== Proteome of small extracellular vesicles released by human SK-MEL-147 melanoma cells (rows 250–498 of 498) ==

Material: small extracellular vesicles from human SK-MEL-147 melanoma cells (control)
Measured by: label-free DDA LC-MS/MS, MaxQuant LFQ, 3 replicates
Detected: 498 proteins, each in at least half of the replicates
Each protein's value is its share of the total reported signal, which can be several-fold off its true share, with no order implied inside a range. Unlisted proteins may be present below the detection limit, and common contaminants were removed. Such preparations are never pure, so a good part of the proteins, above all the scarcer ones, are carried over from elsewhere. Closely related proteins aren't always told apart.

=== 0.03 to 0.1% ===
ACTN1
ADGRG1
ADK
ANXA11
ANXA6
AP2A1
AP2B1
ARF4
ARHGDIA
ARPC4
BIN1
CAPZB
CBR1
CCDC50
CD46
CHMP4A
CHMP5
CORO1C
DYNLL1/DYNLL2
F13A1
FERMT2
FLOT1
FLOT2
GJC1
GNA11
HABP2
HEG1
HSPA5
HTRA1
IGF2BP3
ILF2
ITGB5
KIRREL1
KPNB1
LIMS1
LRP1
LRRC15
MACROH2A1
MAP4K4
MAPRE2
MARCKSL1
MIF
MTHFD1
MVP
MYL6
NEDD4L
NRAS
NRP2
PFKL
PLSCR3
POSTN
PROCR
PSMD2
PTGES3
RAB6A
RACK1
RALB
RBM3
RPL30
RPLP0/RPLP0P6
RPLP1
RPS16
RPS4X
RSU1
S100A16
SDC1
SLC44A1
SNX33
SNX9
SRI
ST13/ST13P4/ST13P5
STEAP3
STOM
THBS1
TSPAN6
UBE2N
UGP2
VASP
VPS25

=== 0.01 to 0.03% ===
ACSL4
ADGRE5
AHNAK
ANXA7
AP2M1
APOBEC3C
ARPC1A
ARPC1B
ARRDC1
ATP1B3
ATXN2L
CALR
CCT3
CCT4
CCT7
CCT8
CDH2
CEMIP2
CHMP1B
CIRBP
CKM
COL18A1
CPSF6
CPSF7
CYFIP1
CYRIB
DCXR
DLG1
DNM2
DPP3
DPYSL2
DSTN
EHD3
EIF3F
EIF4A2
EIF4A3
EIF4G1
EML2
EPN1
FMOD
GIPC1
GNAS
GNB4
H1-5
HGS
HLA-DPB1
HPD
HSP90B1
HSPB1
IGSF3
IPO5
ITGB3
LCP1
MAPK1
MASP1
MDH1
MEGF10
MITD1
MOV10
MRC2
MTPN
MYO1E
NAP1L1
NAPA
NCKAP1
NCS1
NEDD4
NF2
NIBAN2
NID1
NUTF2
OLA1
PARVB
PDIA3
PFKP
PLEKHB2
PPP2CA/PPP2CB
PRDX6
PRNP
PSMC1
PSMC4
PSMC5
PSMD11
PTBP1
PTPRF
PVR
PYGL
RAB13
RAB14
RAB22A
RAB2A/RAB2B
RDX
RFTN1
RPL10A
RPL27
RPL7A
RPS11
RPS18
RPS25
RPS26/RPS26P11
RPS3
RPS3A
RPS7
RPS8
RPSA
RRAS
RRM1
S100A13
SEPTIN7
SERPINH1
SH3BP4
SH3KBP1
SNAP23
SNRPD1
SRC
STIP1
SULT1E1
TCP1
TFG
TPM4
TPT1
TRIP10
TUBB4A
UBE2D2/UBE2D3
VPS37C
VPS4B
XPNPEP1
YES1
YTHDF3
YWHAH

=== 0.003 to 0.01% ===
AARS1
CAPNS1
CAT
CCN1
CPNE3
CSE1L
ELOC
ENG
ERBIN
GLO1
GPC6
KLHL18
L1CAM
OTUB1
PAN3
PCOLCE
PLXNB2
PRSS23
RAB1B
RPL10/RPL10L
RPL18A
RPL3
RPL4
RPS10
RPS19
RPS23
RPS5
RTCB
SERINC3
SNX18
STMN1/STMN2
TPP2
U2AF2
UBE2V2/UBE2V1
VCP
VPS36
VTA1
YTHDF2

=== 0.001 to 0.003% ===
PDCD5
PSAP